## tpp-2 (Tripeptidyl-peptidase 2), Caenorhabditis elegans

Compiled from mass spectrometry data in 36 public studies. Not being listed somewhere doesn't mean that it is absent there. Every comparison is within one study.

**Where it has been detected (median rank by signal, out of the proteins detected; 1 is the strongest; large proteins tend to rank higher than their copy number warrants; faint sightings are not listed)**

dauer larva | rank 210 of 3100 (1 study)
young adult | rank 320 of 4900 (3 studies, 84 to 510)
whole animal | rank 380 of 4700 (4 studies, 310 to 440)
embryo | rank 250 of 1900 (1 study)
larva | rank 350 of 3300 (1 study)
whole body (Caenorhabditis elegans with Salmonella enterica) | rank 140 of 320 (1 study)
intestine | rank 390 of 2100 (1 study)
whole body | rank 590 of 4700 (11 studies, middle half 420 to 840)
whole organism | rank 640 of 4100 (6 studies, 420 to 900)
gonad | rank 540 of 2500 (1 study)
gravid adult | rank 730 of 3400 (1 study)
L4 larva | rank 970 of 3800 (2 studies, 760 to 1200)
germline | rank 460 of 720 (1 study)
whole worm | rank 730 of 1400 (1 study)
adult worm | rank 920 of 2100 (1 study)

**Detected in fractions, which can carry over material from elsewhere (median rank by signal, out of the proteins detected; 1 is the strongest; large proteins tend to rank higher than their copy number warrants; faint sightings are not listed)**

whole animal, insoluble fraction | rank 210 of 3900 (1 study)
whole-animal lysate, soluble fraction | rank 440 of 4000 (1 study)
L4 larva, mitochondria | rank 660 of 5900 (1 study)
whole-animal lysate, insoluble fraction | rank 670 of 2700 (1 study)
whole animal, polysomes | rank 720 of 2900 (1 study)

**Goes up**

day 6 vs day 0, wild type [insoluble protein aggregates from Caenorhabditis elegans]: 1.5× (n=3)
added Sip1 vs no added chaperone [insoluble fraction of lysate from non-synchronized hsp-17 deletion Caenorhabditis elegans heated at 37 °C]: 3× (n=4)

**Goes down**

L3 larvae (exiting dauer) vs dauer larvae [whole daf-2(e1370) mutant Caenorhabditis elegans larvae]: 1.7× (n=3)
added Hsp16.2 vs no added chaperone [insoluble fraction of lysate from non-synchronized hsp-17 deletion Caenorhabditis elegans heated at 37 °C]: 3.7× (n=4)

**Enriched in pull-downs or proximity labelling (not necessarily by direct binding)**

MSTR-1::TurboID pull-down vs wild-type N2 (no TurboID) [streptavidin pull-downs from L4-stage Caenorhabditis elegans worms grown on OP50 with biotin at 25 C]: 7.8× (n=3)
amyloid-beta 1-42 reporter strain vs wrmScarlet-only control strain, anti-amyloid-beta immunoprecipitation [anti-amyloid-beta (6E10) immunoprecipitates from lysates of whole Caenorhabditis elegans expressing wrmScarlet in muscle]: 6.8× (n=3)

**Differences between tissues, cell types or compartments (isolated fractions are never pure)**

gonad vs intestine, single-worm tissue [Caenorhabditis elegans]: 2.2× lower (n=6)
gonad vs intestine, tissue pooled from five worms [Caenorhabditis elegans]: 2× lower (n=4)